== Proteins of mitochondrial-derived vesicles budded from wild-type mouse brain mitochondria ==

Mitochondria isolated from wild-type mouse brain were used in an in vitro budding assay. The vesicles they released were collected from the 40/50% interface of a sucrose gradient and pelleted by ultracentrifugation. Mitochondrial-derived vesicles carry selected mitochondrial cargo to other compartments such as lysosomes and peroxisomes, and are thought to contribute to mitochondrial quality control.

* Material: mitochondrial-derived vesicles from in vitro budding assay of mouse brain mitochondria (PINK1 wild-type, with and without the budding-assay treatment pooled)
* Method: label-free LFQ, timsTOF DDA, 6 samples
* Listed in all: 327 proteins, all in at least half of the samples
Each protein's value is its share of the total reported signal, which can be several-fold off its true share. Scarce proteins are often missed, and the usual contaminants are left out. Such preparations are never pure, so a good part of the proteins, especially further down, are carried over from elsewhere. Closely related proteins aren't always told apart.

rank	gene	accession	share (ppm)
1	Atp5f1b	P56480	82000
2	Mdh2	P08249	72000
3	Cox6b1	P56391	61000
4	Atp5f1a	Q03265	41000
5	Got2	P05202	37000
6	Hspe1	Q64433	36000
7	Ckmt1	P30275	36000
8	Actb	P60710	33000
9	Hspd1	P63038	26000
10	Atp1a2	Q6PIE5	18000
11	Aco2	Q99KI0	18000
12	Calm3/Calm2/Calm1	P0DP28	18000
13	Slc25a4	P48962	17000
14	Dld	O08749	17000
15	Cox5b	P19536	15000
16	Pdhb	Q9D051	12000
17	Cox5a	P12787	11000
18	Ndufs6	P52503	10000
19	Vdac1	Q60932	9300
20	Atp5pd	Q9DCX2	9200
21	Prdx5	P99029	8800
22	Cend1	Q9JKC6	8600
23	Atp5po	Q9DB20	8400
24	Uqcrc2	Q9DB77	8300
25	Tubb4b	P68372	7900
26	Timm9	Q9WV98	7900
27	Atp5pf	P97450	7800
28	Atp5if1	O35143	7400
29	Hspa8	P63017	6600
30	Hspa9	P38647	6500
31	Uqcrc1	Q9CZ13	6400
32	Sdha	Q8K2B3	6300
33	Idh3a	Q9D6R2	6300
34	Acat1	Q8QZT1	6000
35	Tuba1b	P05213	6000
36	Sod2	P09671	5900
37	Ndufs1	Q91VD9	5900
38	Eno1	P17182	5300
39	Atp1a3	Q6PIC6	4900
40	Mbp	P04370	4900
41	Dpysl2	O08553	4900
42	Mtatp8	P03930	4700
43	Slc25a5	P51881	4600
44	Pdha1	P35486	4500
45	Cfl1	P18760	4400
46	Atp5me	Q06185	4300
47	Uqcrb	Q9D855	4100
48	Hspa5	P20029	4000
49	Psap	E9PZ00	4000
50	Immt	Q8CAQ8	3800
51	Basp1	Q91XV3	3800
52	Cox4i1	P19783	3700
53	Tmsb4x	P20065	3600
54	Ndufs4	Q9CXZ1	3500
55	Ppia	P17742	3300
56	C1qbp	Q8R5L1	3300
57	Timm10	P62073	3200
58	Cs	Q9CZU6	3200
59	Gapdh	P16858	3200
60	Uqcrh	P99028	3100
61	Slc25a3	Q8VEM8	3100
62	Tufm	Q8BFR5	3000
63	Ndufb7	Q9CR61	2900
64	Ndufa8	Q9DCJ5	2900
65	Sucla2	Q9Z2I9	2900
66	Ckb	Q04447	2900
67	Tubb2a	Q7TMM9	2800
68	Atp1b1	P14094	2800
69	Vdac2	Q60930	2800
70	Ndufa4	Q62425	2800
71	Dlat	Q8BMF4	2800
72	Acta2	P62737	2700
73	H1-3	P43277	2700
74	Ndufa2	Q9CQ75	2600
75	Hk1	P17710	2600
76	Chchd3	Q9CRB9	2600
77	Thy1	P01831	2400
78	Glud1	P26443	2400
79	Suclg1	Q9WUM5	2300
80	Atp5f1c	Q91VR2	2300
81	Sdhb	Q9CQA3	2200
82	Aldh5a1	Q8BWF0	2200
83	Tpi1	P17751	2100
84	Aldoc	P05063	1900
85	Uqcrfs1	Q9CR68	1900
86	Prdx3	P20108	1900
87	Atp5f1e	P56382	1800
88	Ywhaz	P63101	1800
89	Phb1	P67778	1800
90	Ndufv1	Q91YT0	1800
91	Kgd4	Q9CQX8	1800
92	Gnao1	P18872	1800
93	Atp1a1	Q8VDN2	1800
94	Ndufs5	Q99LY9	1700
95	Ndufa7	Q9Z1P6	1600
96	Sfxn3	Q91V61	1600
97	Rps27a/Uba52/Ubb/…	P62983	1600
98	Camk2a	P11798	1600
99	Pdia3	P27773	1600
100	Ndufa10	Q99LC3	1600
101	Ogdh	Q60597	1500
102	Hba	P01942	1500
103	Calr	P14211	1500
104	Slc1a2	P43006	1500
105	Fh	P97807	1500
106	Gatd3	Q9D172	1500
107	Glul	P15105	1400
108	Phb2	O35129	1400
109	Ctsd	P18242	1400
110	Cox6c	Q9CPQ1	1400
111	Rplp2	P99027	1300
112	Myl6	Q60605	1200
113	Hsp90ab1	P11499	1200
114	Idh3b	Q91VA7	1200
115	Ywhag	P61982	1200
116	Dbi	P31786	1200
117	Ndufa12	Q7TMF3	1200
118	Ndufab1	Q9CR21	1200
119	Cltb	Q6IRU5	1100
120	Timm13	P62075	1100
121	Aldoa	P05064	1100
122	Tpm3	E9Q7Q3	1100
123	Lrp1	Q91ZX7	1100
124	Ldhb	P16125	1000
125	Atp6v1b2	P62814	1000
126	Gls	D3Z7P3	1000
127	Vdac3	Q60931	1000
128	Cyc1	Q9D0M3	980
129	Tuba4a	P68368	940
130	Ndufb10	Q9DCS9	940
131	Pdhx	Q8BKZ9	940
132	Gpd2	Q64521	920
133	Ndufa9	Q9DC69	920
134	Mrpl12	Q9DB15	900
135	Ywhab	Q9CQV8	900
136	Atp5pb	Q9CQQ7	890
137	Epdr1	Q99M71	870
138	H2ac13/Hist1h2ao/H2ac4/…	C0HKE6	840
139	Eno2	P17183	840
140	Nsf	P46460	840
141	Hsp90b1	P08113	830
142	Tubb4a	Q9D6F9	820
143	Ppif	Q99KR7	820
144	Cycs	P62897	810
145	Pomc	P01193	800
146	Timm8a1	Q9WVA2	800
147	Atp5mg	Q9CPQ8	780
148	Eef1a1	P10126	780
149	Stx1b	P61264	760
150	Ndufb5	Q9CQH3	760
151	Atp5f1d	Q9D3D9	740
152	Ywhae	P62259	740
153	Efhd2	Q9D8Y0	710
154	Etfb	Q9DCW4	690
155	Opa1	P58281	690
156	Slc6a11	P31650	690
157	Snca	O55042	670
158	Cisd1	Q91WS0	670
159	Dlst	Q9D2G2	670
160	Mdh1	P14152	660
161	Tomm70	Q9CZW5	650
162	Fahd2a	Q3TC72	650
163	Chchd6	Q91VN4	640
164	Oxct1	Q9D0K2	640
165	Echs1	Q8BH95	640
166	Hibadh	Q99L13	610
167	Atp6v1e1	P50518	590
168	Tppp	Q7TQD2	580
169	Timm10b	Q9WV96	570
170	Cox7a2	P48771	570
171	Pgk1	P09411	570
172	Clta	O08585	570
173	Acadl	P51174	570
174	Arhgdia	Q99PT1	560
175	Slc25a22	Q9D6M3	550
176	Slc3a2	P10852	540
177	Ogdhl	B2RXT3	540
178	Ndufa5	Q9CPP6	540
179	Ndufb8	Q9D6J5	530
180	Ndufs2	Q91WD5	530
181	Ndufc2	Q9CQ54	520
182	Atp6v1a	P50516	520
183	Ndufv2	Q9D6J6	510
184	Rpl6	P47911	510
185	Ndufa6	Q9CQZ5	500
186	Coro1a	O89053	490
187	Ndufs8	Q8K3J1	490
188	Ndufs3	Q9DCT2	470
189	Tubb3	Q9ERD7	470
190	Acad9	Q8JZN5	460
191	Fkbp1a	P26883	450
192	Ndrg2	Q9QYG0	450
193	Map2	P20357	440
194	Slc4a4	E9Q8N8	440
195	Clu	Q06890	440
196	Mapt	P10637	420
197	Lap3	Q9CPY7	400
198	Grpel1	Q99LP6	400
199	Nipsnap1	O55125	380
200	Txn	P10639	370
201	Bcan	Q61361	360
202	Anxa6	F8WIT2	360
203	Clpp	O88696	350
204	Ndufa13	Q9ERS2	340
205	Ctsl	P06797	340
206	Cotl1	Q9CQI6	340
207	Aifm1	Q9Z0X1	330
208	Atp1b2	P14231	330
209	Rps21	Q9CQR2	320
210	Rps8	P62242	320
211	Gap43	P06837	320
212	Med12l	Q8BQM9	310
213	Pebp1	P70296	310
214	Hmgcl	P38060	300
215	Nherf1	P70441	300
216	H1-5	P43276	300
217	Ndufv3	Q3U422	300
218	Cyb5b	Q9CQX2	290
219	Ctsb	P10605	290
220	Ndufaf2	Q59J78	270
221	Rpl13	P47963	270
222	P4hb	P09103	270
223	Stmn1	P54227	260
224	Ndufb4	Q9CQC7	260
225	Bin1	O08539	260
226	Gdap1	O88741	260
227	Septin6	Q9R1T4	260
228	Alb	P07724	260
229	Rps7	P62082	260
230	Eps15l1	Q60902	260
231	Atp6v1g2	Q9WTT4	260
232	Acot13	Q9CQR4	250
233	Vcp	Q01853	250
234	Prkcsh	O08795	250
235	Pvalb	P32848	240
236	Ivd	Q9JHI5	240
237	Ndufa1	O35683	240
238	Ahcyl1	Q80SW1	240
239	Pcsk1n	Q9QXV0	230
240	Idh3g	P70404	230
241	H3c2	P84228	230
242	Rida	P52760	220
243	Ndufb2	Q9CPU2	220
244	Atp5mf	P56135	210
245	Rpl23a	P62751	210
246	Rps6	P62754	210
247	Tf	Q921I1	210
248	Rps12	P63323	210
249	Uqcrq	Q9CQ69	200
250	Ndufb1	P0DN34	200
251	Atp6v1f	Q9D1K2	200
252	Lxn	P70202	200
253	Eef1b	O70251	200
254	Rab11b	P46638	190
255	Sfxn1	Q99JR1	180
256	Rpl5	P47962	180
257	Nipsnap2	O55126	180
258	Atp5mk	Q78IK2	180
259	Anxa5	P48036	170
260	Crmp1	P97427	170
261	Gja1	P23242	170
262	Letm1	Q9Z2I0	160
263	Prdx2	Q61171	160
264	Rpl31	P62900	160
265	Wdr1	O88342	160
266	Rab2a	P53994	150
267	Grn	P28798	150
268	Actn1	Q7TPR4	150
269	Iscu	Q9D7P6	140
270	Pcca	Q91ZA3	140
271	Rpl8	P62918	140
272	Lasp1	Q61792	140
273	Ak4	Q9WUR9	140
274	Myh9	Q8VDD5	120
275	Erp29	P57759	120
276	Myh10	Q61879	120
277	Hepacam	Q640R3	120
278	Rack1	P68040	120
279	Atad3a	Q925I1	120
280	Hexb	P20060	110
281	Nucb1	Q02819	110
282	Nnt	Q61941	110
283	Slc25a11	Q9CR62	110
284	Stoml2	Q99JB2	110
285	Apoe	P08226	110
286	Vgf	Q0VGU4	100
287	Scg2	Q03517	100
288	Ddah1	Q9CWS0	100
289	Rps19	Q9CZX8	100
290	Fabp3	P11404	95
291	Csrp1	P97315	92
292	Auh	Q9JLZ3	92
293	Lcp1	Q61233	91
294	Anxa3	O35639	88
295	Hagh	Q99KB8	86
296	Pfn1	P62962	86
297	Rpl4	Q9D8E6	86
298	Rps14	P62264	85
299	Glod4	Q9CPV4	81
300	Vapb	Q9QY76	80
301	Prdx1	P35700	78
302	Coa3	Q9D2R6	77
303	Epb41l2	Q80UE4	77
304	Napg	Q9CWZ7	74
305	Ndufs7	Q9DC70	74
306	G3bp2	P97379	70
307	Isca2	Q9DCB8	67
308	Snph	Q80U23	67
309	Mydgf	Q9CPT4	65
310	Mrps22	Q9CXW2	65
311	Fau	P62862	65
312	Rpl18	P35980	64
313	Gdi2	Q61598	63
314	Clic6	Q8BHB9	57
315	Dstn	Q9R0P5	56
316	Stx12	Q9ER00	53
317	Cndp2	Q9D1A2	53
318	Stx7	O70439	50
319	Nrcam	Q810U4	49
320	Sfn	O70456	46
321	Ttr	P07309	44
322	Coa6	Q8BGD8	42
323	Dctn2	Q99KJ8	37
324	Lyrm4	Q8K215	35
325	Hcls1	P49710	32
326	Tpm3-rs7	D3Z2H9	24
327	Nono	Q99K48	11

Oxidative phosphorylation subunits make up much of the top, including ATP synthase, cytochrome c oxidase subunits 6B1, 5A and 5B, and NDUFS6. Matrix chaperones Hsp10 and Hsp60 also rank high, as does the small TIM chaperone Tim9. Some cytoskeletal and plasma-membrane proteins such as actin, tubulin and Na+/K+-ATPase remain, reflecting what co-sediments in the gradient.